## MED15A, Mediator of RNA polymerase II transcription subunit 15a in Arabidopsis thaliana

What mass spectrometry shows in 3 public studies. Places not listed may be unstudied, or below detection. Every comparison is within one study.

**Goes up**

seeds of Arabidopsis thaliana accession Col-0 | imbibed (48 h) vs freshly harvested seeds, polysomal fraction | 6x (n=3)
Arabidopsis thaliana plants | nitrogen starvation vs control with nitrogen, in atg7 knockout | 1.7x (n=4)
Arabidopsis thaliana plants | nitrogen starvation vs control with nitrogen, in atg8 nine-gene mutant | 1.7x (n=4)

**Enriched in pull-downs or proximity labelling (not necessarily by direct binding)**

streptavidin pull-downs from Arabidopsis thaliana seedlings expressing RGA-TurboID vs streptavidin pull-downs from Arabidopsis thaliana seedlings expressing GFP-TurboID | RGA-TurboID pull-down vs GFP-TurboID control | quantified only in RGA-TurboID (n=3)